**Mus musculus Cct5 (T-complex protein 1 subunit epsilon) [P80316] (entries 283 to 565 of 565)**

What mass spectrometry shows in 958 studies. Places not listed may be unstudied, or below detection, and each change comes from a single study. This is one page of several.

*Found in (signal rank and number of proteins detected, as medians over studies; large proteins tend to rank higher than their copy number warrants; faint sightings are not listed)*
- stomach — rank 800 of 7700 (3 studies, 510 to 870)
- middle cerebral artery — rank 300 of 1100 (1 study)
- skin — rank 480 of 2600 (4 studies, 310 to 530)
- synovial fluid — rank 410 of 2000 (1 study)
- splenic red pulp macrophages — rank 750 of 6400 (1 study)
- hepatocytes — rank 590 of 3900 (5 studies, 340 to 1900)
- orthotopic ovarian tumor — rank 290 of 930 (1 study)
- dentate gyrus — rank 580 of 3800 (2 studies, 230 to 940)
- colon secretory progenitor cells — rank 320 of 1100 (1 study)
- small intestine — rank 690 of 5200 (3 studies, 420 to 890)
- visceral adipose tissue — rank 760 of 6300 (2 studies, 660 to 870)
- femur — rank 590 of 3700 (2 studies, 510 to 670)
- tendon — rank 530 of 3000 (2 studies, 280 to 780)
- pancreatic beta cells — rank 510 of 2700 (2 studies, 100 to 910)
- nucleus accumbens — rank 400 of 1700 (4 studies, 290 to 440)
- intestine — rank 770 of 6000 (4 studies, 420 to 1200)
- glomerular endothelial cells — rank 620 of 4000 (1 study)
- blood myeloid cells — rank 770 of 6000 (1 study)
- myeloid-derived suppressor cells — rank 180 of 340 (1 study)
- pancreas — rank 700 of 4800 (4 studies, 580 to 860)
- bone marrow-derived macrophages (Mus musculus with Mycobacterium avium) — rank 470 of 2100 (1 study)
- gonadal white adipocytes — rank 890 of 7600 (1 study)
- caudate putamen — rank 390 of 1500 (1 study)
- adipose tissue — rank 830 of 6500 (1 study)
- ileum — rank 410 of 1600 (3 studies, 300 to 420)
- microglia — rank 780 of 5600 (10 studies, middle half 500 to 880)
- prostate — rank 580 of 3100 (2 studies, 550 to 610)
- subcutaneous white adipose tissue — rank 830 of 6100 (3 studies, 740 to 1000)
- ear dermis — rank 480 of 2000 (1 study)
- aortic root — rank 530 of 2400 (1 study)
- brown adipose tissue — rank 670 of 3800 (12 studies, middle half 560 to 960)
- heart — rank 640 of 3400 (36 studies, middle half 440 to 880)
- mesangial cells — rank 640 of 3500 (1 study)
- subcutaneous adipose tissue — rank 870 of 6200 (2 studies, 860 to 870)
- muscle-tendon junction — rank 640 of 3400 (1 study)
- large intestine — rank 940 of 7300 (1 study)
- back skin dermis — rank 480 of 1900 (1 study)
- glomerulus — rank 720 of 4200 (5 studies, 450 to 1100)
- PMJ2-R cells — rank 220 of 370 (1 study)
- skeletal muscle fibers — rank 490 of 1800 (1 study)
- dendritic cells — rank 270 of 560 (1 study)
- small mesenteric artery — rank 380 of 1100 (1 study)
- gonadal adipose tissue — rank 950 of 6400 (1 study)
- Purkinje cells — rank 610 of 2600 (1 study)
- triceps brachii muscle — rank 530 of 2000 (1 study)
- heart infarct border zone — rank 650 of 2900 (1 study)
- left ventricle — rank 830 of 4700 (6 studies, 380 to 1200)
- flexor digitorum brevis muscle — rank 500 of 1700 (1 study)
- soleus muscle — rank 790 of 4200 (7 studies, 480 to 1500)
- aortic arch — rank 550 of 1900 (2 studies, 230 to 870)
- kidney (Mus musculus with Mouse kidney parvovirus) — rank 580 of 2100 (1 study)
- cardiomyocytes — rank 500 of 1600 (4 studies, 270 to 580)
- Renca cells — rank 390 of 920 (1 study)
- right ventricle — rank 900 of 4800 (4 studies, 390 to 1100)
- colon epithelium (Mus musculus with Citrobacter rodentium) — rank 1000 of 6300 (1 study)
- kidney cortex — rank 550 of 1700 (2 studies, 480 to 610)
- ileum (Mus musculus with Schistosoma mansoni) — rank 430 of 1100 (1 study)
- skeletal muscle — rank 770 of 3300 (15 studies, middle half 490 to 950)
- lacrimal gland — rank 520 of 1500 (1 study)
- primary hepatocytes — rank 950 of 4900 (2 studies, 610 to 1300)
- gastrocnemius muscle — rank 780 of 3100 (6 studies, 440 to 1000)
- cerebral microvessels — rank 700 of 2300 (1 study)
- blood plasma — rank 610 of 1700 (2 studies, 570 to 650)
- trachea — rank 520 of 1300 (1 study)
- saliva — rank 770 of 2700 (1 study)
- small intestine epithelium — rank 970 of 4200 (2 studies, 620 to 1300)
- cortical GFP-negative cells — rank 950 of 3900 (2 studies, 900 to 990)
- tibialis anterior muscle — rank 670 of 1900 (4 studies, 440 to 1200)
- cornea — rank 490 of 1000 (2 studies, 450 to 530)
- liver-recruited macrophages — rank 1100 of 4600 (1 study)
- superior mesenteric artery — rank 890 of 2400 (1 study)
- quadriceps muscle — rank 1000 of 3100 (3 studies, 570 to 1600)
- intestinal smooth muscle — rank 570 of 960 (1 study)
- intestinal crypts — rank 1200 of 3800 (2 studies, 1000 to 1300)
- intestinal crypt (Paneth cell-enriched) — rank 600 of 1000 (1 study)
- cornea (Mus musculus with Homo sapiens) — rank 560 of 830 (1 study)
- cecal submucosal edema — rank 880 of 2100 (1 study)
- urine — rank 950 of 2000 (1 study)
- intestinal villus — rank 690 of 1000 (1 study)
- cerebrospinal fluid — rank 1300 of 2800 (1 study)
- renal proximal tubule cells — rank 1100 of 2000 (1 study)
- cecal contents (microbial community with Mus musculus) — rank 1300 of 1800 (1 study)
- mammary xenograft tumor (Homo sapiens with Mus musculus) — rank 2700 of 8100 (1 study)
- hippocampal graft (Homo sapiens with Mus musculus) — rank 2600 of 7600 (1 study)

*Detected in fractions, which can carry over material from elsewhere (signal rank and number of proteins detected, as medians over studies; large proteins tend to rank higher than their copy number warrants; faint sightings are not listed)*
- embryonic stem cells, ribosome pellet — rank 13 of 730 (1 study)
- neocortex, 80S ribosomes — rank 37 of 2200 (1 study)
- MC38 cells, culture medium — rank 37 of 1800 (1 study)
- MH-S cells, extracellular vesicles — rank 58 of 4300 (1 study)
- embryonic stem cells, cytosol — rank 52 of 3300 (1 study)
- RAW264.7 osteoclast-like cells, extracellular vesicles — rank 24 of 610 (1 study)
- SCLC cells, extracellular vesicles — rank 50 of 2300 (1 study)
- J774 macrophages, light membranes — rank 74 of 3100 (1 study)
- embryonic fibroblasts, membranes — rank 84 of 3700 (1 study)
- MIN6 cells, extracellular vesicles — rank 51 of 1100 (1 study)
- retina outer nuclear layer, outer nuclear layer — rank 110 of 3200 (1 study)
- cortical neuron soma, soma — rank 150 of 5800 (1 study)
- stem cells, chromatin — rank 130 of 4300 (1 study)
- primary myoblasts, cytoplasm — rank 130 of 3800 (1 study)
- 4T1 cells, extracellular vesicles — rank 71 of 1100 (1 study)
- liver, post-nuclear supernatant — rank 140 of 3800 (1 study)
- cortical neuron neurites, neurites — rank 160 of 4500 (1 study)
- frontal cortex, synaptosomes — rank 130 of 3000 (1 study)
- neocortex, polysomes — rank 120 of 2000 (1 study)
- cytotoxic T cells, extracellular vesicles — rank 88 of 1100 (2 studies, 88 to 89)
- pancreas, soluble fraction — rank 180 of 4000 (1 study)
- embryonic fibroblasts, chromatin gradient fraction 4 — rank 120 of 1900 (1 study)
- testis, 80S ribosomes — rank 110 of 1400 (1 study)
- C2C12 cells, cytoplasm — rank 250 of 6900 (1 study)
- retina photoreceptor segments, photoreceptor segments — rank 160 of 3000 (1 study)
- iKras PDAC cells, OOPS organic phase — rank 150 of 2600 (1 study)
- embryonic stem cells, ribosome-associated proteins — rank 82 of 730 (1 study)
- epiblast stem cells, chromatin — rank 190 of 4000 (1 study)
- embryonic fibroblasts, chromatin gradient fraction 5 — rank 75 of 570 (1 study)
- bone marrow, cytoplasm — rank 270 of 7300 (1 study)
- embryonic stem cells, nucleus — rank 210 of 4200 (3 studies, 66 to 580)
- brain endothelial cells, extracellular vesicles — rank 230 of 4900 (1 study)
- hepatic stellate cells, membranes — rank 210 of 3900 (1 study)
- hepatic stellate cells, cytosol — rank 190 of 3100 (1 study)
- small intestinal epithelial cells, cytosol — rank 240 of 4900 (1 study)
- cortical neurons, membranes — rank 150 of 1900 (1 study)
- dermal microvascular endothelial cells, extracellular vesicles — rank 200 of 3300 (1 study)
- heart left ventricle, soluble fraction — rank 220 of 3800 (1 study)
- E0771 LM2 cells, plasma membrane — rank 210 of 3300 (1 study)
- retina, membranes — rank 240 of 4200 (1 study)
- mesothelial cells, cytosol — rank 250 of 4200 (1 study)
- bone marrow c-Kit+ cells, culture medium — rank 120 of 1000 (1 study)
- astrocytes, culture medium — rank 240 of 3400 (1 study)
- Neuro-2a cells, soluble fraction — rank 150 of 1300 (1 study)
- cancer-associated fibroblasts, culture medium — rank 260 of 3400 (1 study)
- liver, extracellular vesicles — rank 160 of 1400 (1 study)
- brain, synaptoneurosomes — rank 300 of 4300 (1 study)
- cortical neurons, axons — rank 160 of 1100 (1 study)
- splenic dendritic cells, intracellular compartment — rank 180 of 1500 (1 study)
- lens, membranes — rank 86 of 330 (1 study)
- B16-F10 cells, extracellular vesicles — rank 180 of 1400 (2 studies, 81 to 290)
- brain endothelial cells, culture medium — rank 220 of 2000 (1 study)
- macrophages, ribosomes — rank 180 of 1400 (1 study)
- embryonic fibroblasts, cytoplasm — rank 220 of 2000 (1 study)
- cortical cultures, culture medium — rank 250 of 2500 (1 study)
- MC3T3-E1 cells, matrix vesicles — rank 210 of 1600 (1 study)
- brain microvessels, microvascular fragments — rank 490 of 9100 (1 study)
- cerebral cortex, synaptic fraction — rank 210 of 1700 (1 study)
- C2C12 myotubes, culture medium — rank 180 of 1200 (1 study)
- RAW264.7 cells, culture medium — rank 140 of 680 (1 study)
- cytotoxic T cells, culture medium — rank 170 of 1000 (1 study)
- intestinal organoids, mitochondria — rank 280 of 2700 (1 study)
- hippocampus, cytosol — rank 480 of 7800 (1 study)
- T-cell blasts, T-cell immunological synaptosomes — rank 320 of 3300 (1 study)
- early differentiated embryonic stem cells, chromatin — rank 370 of 4200 (1 study)
- gastrocnemius muscle, soluble fraction — rank 380 of 4300 (1 study)
- T-cell blasts, exosomes — rank 320 of 3100 (1 study)
- cerebral cortex, cytosol — rank 520 of 8200 (1 study)
- 9091 pancreatic cancer cells, culture medium — rank 300 of 2700 (1 study)
- cortical cultures, culture medium (Mus musculus with Human alphaherpesvirus 1) — rank 300 of 2600 (1 study)
- RAW264.7 cells, phagosomes — rank 320 of 2800 (1 study)
- heart, decellularized extracellular matrix — rank 310 of 2600 (1 study)
- cerebral cortex, synaptosomes — rank 500 of 6400 (2 studies, 380 to 620)
- brain and spinal cord, myelin — rank 420 of 4400 (1 study)
- bone marrow-derived macrophages, extracellular vesicles — rank 180 of 830 (1 study)
- hepatocytes, culture medium — rank 230 of 1400 (1 study)
- hippocampus, soluble fraction — rank 240 of 1500 (1 study)
- 8661 pancreatic cancer cells, culture medium — rank 330 of 2600 (1 study)
- cerebral cortex, synaptoneurosomes — rank 480 of 5500 (2 studies, 380 to 580)
- bone marrow-derived macrophages, culture medium — rank 230 of 1200 (1 study)
- striatum, synaptosomes — rank 580 of 7800 (1 study)
- embryonic stem cells, nuclear extract — rank 380 of 3200 (2 studies, 130 to 620)
- cultured cancer cell lines, extracellular vesicles — rank 240 of 1400 (1 study)
- pachytene/diplotene/diakinesis spermatocytes, chromatin — rank 300 of 2000 (1 study)
- MIN6 cells, culture medium — rank 220 of 1100 (1 study)
- bone marrow neutrophils, neutrophil extracellular traps (Mus musculus with SFTS virus) — rank 440 of 4200 (1 study)
- Melan-A cells, extracellular vesicles — rank 200 of 830 (1 study)
- embryonic fibroblasts, chromatin gradient fraction 2 — rank 300 of 1900 (1 study)
- bone marrow neutrophils, neutrophil extracellular traps — rank 470 of 4600 (1 study)
- heart, membranes — rank 490 of 4900 (1 study)
- TKE2 cells, extracellular vesicles — rank 240 of 1200 (1 study)
- brain, synaptic vesicles — rank 390 of 3100 (1 study)
- inferior colliculus, synaptosome-enriched P2 fraction — rank 480 of 4700 (1 study)
- Engelbreth-Holm-Swarm sarcoma, extracellular matrix — rank 300 of 1600 (1 study)
- iKras PDAC cells, RNA-bound proteins (OOPS interface) — rank 350 of 2200 (1 study)
- embryonic stem cells, mitotic chromosomes — rank 420 of 3100 (1 study)
- pancreatic cancer cells, culture medium — rank 400 of 2800 (1 study)
- brain, membranes — rank 470 of 3900 (3 studies, 470 to 600)
- cerebellar neurons, axons — rank 260 of 1100 (1 study)
- GT1-7 cells, mitochondria — rank 460 of 3400 (1 study)
- leptotene/zygotene spermatocytes, chromatin — rank 320 of 1700 (1 study)
- lung, extracellular vesicles — rank 480 of 3600 (1 study)
- small intestinal epithelial cells, membranes — rank 640 of 6400 (1 study)
- embryonic fibroblasts, chromatin gradient fraction 3 — rank 260 of 990 (1 study)
- hippocampus, FACS-sorted mossy fiber synaptosomes — rank 400 of 2400 (1 study)
- brain, synaptosomes — rank 350 of 1800 (1 study)
- spinal cord, insoluble fraction — rank 520 of 3800 (1 study)
- skeletal muscle, cytosol — rank 330 of 1500 (1 study)
- induced regulatory T cells, cell surface — rank 420 of 2400 (1 study)
- synaptosomes — rank 480 of 3000 (1 study)
- mesothelial cells, membranes — rank 680 of 6000 (1 study)
- Tm1 cells, culture medium — rank 270 of 940 (1 study)
- reprogrammed hepatocytes, culture medium — rank 360 of 1700 (1 study)
- liver, extracellular matrix — rank 480 of 2800 (1 study)
- B16-F1 cells, extracellular vesicles — rank 340 of 1500 (1 study)
- lung, nuclear extract — rank 780 of 7400 (1 study)
- liver, cytoplasm — rank 750 of 6600 (1 study)
- B16-F1R2 cells, extracellular vesicles — rank 360 of 1500 (1 study)
- hippocampus, synaptosomes — rank 590 of 3900 (6 studies, 290 to 1100)
- striatum synaptosomes, synaptosomes — rank 490 of 2500 (1 study)
- liver, nuclear extract — rank 800 of 6500 (1 study)
- brain, mitochondria — rank 520 of 2700 (2 studies, 450 to 580)
- liver, membranes — rank 580 of 3500 (1 study)
- embryonic fibroblasts, culture medium — rank 480 of 2300 (2 studies, 200 to 750)
- GT1-7 cells, light organelle pellet — rank 590 of 3500 (1 study)
- cerebellum, synaptic membranes — rank 560 of 3000 (1 study)
- pancreas, extracellular matrix-enriched fraction — rank 360 of 1200 (1 study)
- embryonic stem cells, chromatin — rank 690 of 3900 (4 studies, 310 to 1000)
- pluripotent stem cells, chromatin — rank 850 of 5600 (1 study)
- brain, extracellular vesicles — rank 550 of 2100 (3 studies, 63 to 560)
- brown adipocytes, mitochondria — rank 690 of 3200 (1 study)
- C2C12 cells, nucleus — rank 970 of 5800 (1 study)
- gonadal white adipocytes, culture medium — rank 1100 of 6900 (1 study)
- kidney, extracted fraction — rank 660 of 2300 (1 study)
- hippocampus, P2 membrane fraction — rank 820 of 2900 (1 study)
- brown adipose tissue, mitochondria — rank 1000 of 4300 (1 study)
- kidney, nuclear extract — rank 1300 of 7200 (1 study)
- striatum, synaptic membranes — rank 860 of 3000 (1 study)
- bone marrow, membranes — rank 1500 of 8500 (1 study)

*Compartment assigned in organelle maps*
- cytosol — RAW264.7 cells
- cytoplasm — liver

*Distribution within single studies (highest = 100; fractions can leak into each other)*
- thymus 100, spleen 65, lung 16, kidney 13
- BV-2 cells 100, cultured microglia 63, microglia 31
- bone marrow 100, brain 98, spleen 86, stomach 68, down to heart 49
- cone photoreceptors 100, rod photoreceptors 81, retina 18
- fractions of 4T1 cells: 2800 g pellet 100, small extracellular vesicles 72, large extracellular vesicles 69, blebbisomes 25, down to motile vesicles 3

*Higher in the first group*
- LPS + IL-4 stimulation vs naive [primary B cells from mouse lymph nodes, activated in culture]: 1.7× (n=3)
- activated vs naive [primary B cells from mouse lymph nodes]: 1.7× (n=3)
- LPS and IL-4 (24 h) vs naive [CD19+ B cells sorted from lymph nodes of adult C57BL/6 mice]: 1.6× (n=3)
- anti-CD40 + IL-4 (40 h) vs naive [B cells purified from lymph nodes of adult C57BL/6 mice]: 1.6× (n=3)
- anti-IgM (40 h) vs naive [B cells purified from lymph nodes of adult C57BL/6 mice]: 1.9× (n=3)
- anti-IgM + anti-CD40 (40 h) vs naive [B cells purified from lymph nodes of adult C57BL/6 mice]: 2.1× (n=3)
- anti-IgM + anti-CD40 + IL-4 (40 h) vs naive [B cells purified from lymph nodes of adult C57BL/6 mice]: 2.1× (n=3)
- anti-IgM + IL-4 (40 h) vs naive [B cells purified from lymph nodes of adult C57BL/6 mice]: 2× (n=3)
- CD3/CD28 stimulation for 48 h vs not stimulated, Foxk1 knockout [CD8+ T cells from wild-type mice]: 1.6× (n=4)
- DSS colitis day 80 vs healthy [decellularized extracellular matrix of colon from mice]: 2× (n=5)
- wild-type LSD1 rescue vs Lsd1 knockout [mouse CCE embryonic stem cells]: 1.3× (n=4)
- Bud23 knockout (Mck-Cre) vs Cre-negative littermate control [hearts of 26-day-old Bud23 fl/fl mice]: 1.7× (n=3)
- heterozygous Chchd10 mutant knock-in vs wild type [heart tissue of mice]: 1.5× (n=4)
- Coxiella burnetii infection vs uninfected [extracellular vesicles from J774 mouse macrophage cultures]: 2×
- MYC-driven hepatocellular carcinoma (MYC on) vs normal liver (MYC off) [liver of LAP-tTA/tetO-MYC mice]: 3.8× (n=9)
- 24 h activation with anti-CD3/CD28 vs resting, young mice [naive CD4+ T cells purified from spleens of mice]: 1.9× (n=3)
- 24 h 2D culture of primary hepatocytes vs whole liver [primary hepatocytes isolated from liver of adult male C57BL/6NTac mice and 2D-cultured vs liver of adult male C57BL/6NTac mice]: 2.1× (n=8)

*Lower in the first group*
- adenine-induced chronic kidney disease vs control diet, both vehicle-treated [blood serum of adult male C57BL/6JCrl mice]: quantified only in control vehicle (n=5)
- aged vs postnatal day 25 [brain of mice]: 2.2× (n=3)
- 4 weeks vs 1 week of age [brain of C57BL/6J mice]: 1.7× (n=9)
- 12 weeks high-fat diet vs chow diet, in wild type [brown adipose tissue of mice]: 1.3× (n=4)
- Cct8 knockout vs wild type, resting [naive CD4 T cells sorted from lymph nodes of mice]: 4.1× (n=3)
- Cct8 knockout vs wild type, activated 24 h [naive CD4 T cells sorted from lymph nodes of mice]: 4.2× (n=3)
- CYLD-deficient vs wild-type, day 3 of reprogramming [mouse embryonic fibroblasts and early iPSC colonies during reprogramming with Yamanaka factors]: 1.5× (n=3)
- RAPIDASH eluate vs sucrose cushion pellet [ribosome-associated proteins enriched by RAPIDASH from mouse E14 embryonic stem cells vs ribosome-containing sucrose cushion pellet from mouse E14 embryonic stem cells]: 2× (n=3)
- day 4 neutrophils vs day 0 progenitors, control cells [neutrophils differentiated from mouse Hoxb8 cells for 4 days vs mouse Hoxb8 cell-derived progenitors, before differentiation]: 1.9× (n=3)
- IMT vs vehicle, both on a chow diet [ultrapure mitochondria isolated from liver of adult male C57BL/6N mice on a chow diet]: 1.9× (n=3)
- day 21 vs day 7 of osteogenic differentiation [matrix vesicles isolated from extracellular matrix of MC3T3-E1 mouse osteoblast cultures]: 3.5× (n=3)
- human aromatase overexpression (AROM+) vs wild type [testis of 11-month-old male mice]: 1.6× (n=3)

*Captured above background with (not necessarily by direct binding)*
- wild-type bait pull-down vs control pull-down [affinity pull-downs from cultured mouse cells]: 4.5× (n=3)
- TBK1 pull-down vs GFP alone [affinity pull-downs from cultured mouse cells]: 5× (n=8)
- TUBA4A pull-down vs GFP alone [affinity pull-downs from cultured mouse cells]: 100000× (n=8)
- HDAC1-FLAG pull-down vs control pull-down [anti-FLAG pull-downs from mouse embryonic fibroblasts]: 67× (n=4)
- GFP-Klhl13 Kelch domain pull-down vs GFP alone [anti-GFP pull-downs from female 1.8XX mouse embryonic stem cells with homozygous Klhl13 deletion expressing GFP-tagged constructs]: 460× (n=3)
- mTurbo-RBM7 (10 min biotin) vs untagged cells (10 min biotin) [streptavidin pull-downs from mouse embryonic stem cells]: 4.2× (n=3)
- wild-type HDAC1-Flag pull-down vs no-rescue control pull-down [anti-FLAG pull-downs from Hdac1/2 double-knockout mouse embryonic stem cells]: quantified only in HDAC1 WT (n=4)
- HDAC6 pull-down in wild-type vs HDAC6 knockout cells, both treated with cytochalasin D [anti-HDAC6 pull-downs from mouse fibroblast cells]: 6.3× (n=3)
- APEX2 labeling vs APEX2-negative control [streptavidin pull-downs from medial forebrain bundle of adult mice with APEX2 expressed in dopaminergic neurons]: 2.5× (n=4)
- titin-BioID knock-in vs wild type [streptavidin pull-downs from quadriceps muscle of adult mice]: 7.1× (n=3)
- wild-type Cplx4 peptide pull-down vs SNARE-binding-deficient mutant Cplx4 peptide pull-down [Cplx4 peptide affinity purifications from detergent extracts of adult mouse retina]: 4.6× (n=6, technical repeats)
- APEX2 labeling vs APEX2-negative control [streptavidin pull-downs from ventral midbrain of adult mice with APEX2 expressed in dopaminergic neurons]: 4.5× (n=4)

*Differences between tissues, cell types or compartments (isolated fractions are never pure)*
- MoVes vs small EVs [extracellular vesicles from mouse 4T1 breast cancer cells]: 22× lower (n=3)
- MoVes vs large EVs [extracellular vesicles from mouse 4T1 breast cancer cells]: 28× lower (n=3)
- brain capillary fraction vs whole brain lysate [Mus musculus]: 1.9× lower (n=4)
- isolated brain endothelial cells vs full brain tissue [Mus musculus]: 1.6× lower (n=4)
- cerebellum vs hippocampus, males [Mus musculus synaptic membranes]: 1.9× higher (n=4)
- GFP-positive interneurons vs GFP-negative cells, both from sham mice [Mus musculus]: 1.7× higher (n=6)
- kidney vs brain [Mus musculus]: 1.6× lower (n=2)
- kidney vs liver, ZT4 [Mus musculus nuclear extract]: 1.9× lower (n=3)
- nucleus vs whole cell input [mouse neural stem cells]: 1.6× higher (n=4)
- outer nuclear layer vs photoreceptor segments, in control mice [Mus musculus]: 1.5× higher (n=6)

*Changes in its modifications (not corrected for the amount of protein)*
- S485 phosphorylation (P80316): dexamethasone vs untreated, both unstimulated [mouse 3T3-L1 adipocytes differentiated in culture]: 2.4× lower (n=4)
- S485 phosphorylation (P80316): long-acting glucagon analogue vs vehicle, chow diet [liver of mice]: 2.3× lower (n=4)